# Syntaxin-42 (SYP42) in Arabidopsis thaliana

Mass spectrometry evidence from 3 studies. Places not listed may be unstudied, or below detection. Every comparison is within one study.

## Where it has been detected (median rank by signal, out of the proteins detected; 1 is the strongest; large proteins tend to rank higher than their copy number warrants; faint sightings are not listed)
  seed  no. 5300 of 7800 (1 study)
  whole plant  no. 6700 of 10000 (1 study)

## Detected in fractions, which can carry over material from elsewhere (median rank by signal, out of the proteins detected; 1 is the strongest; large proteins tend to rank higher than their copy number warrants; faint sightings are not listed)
  cultured cells, clathrin-coated vesicles  no. 330 of 3400 (1 study)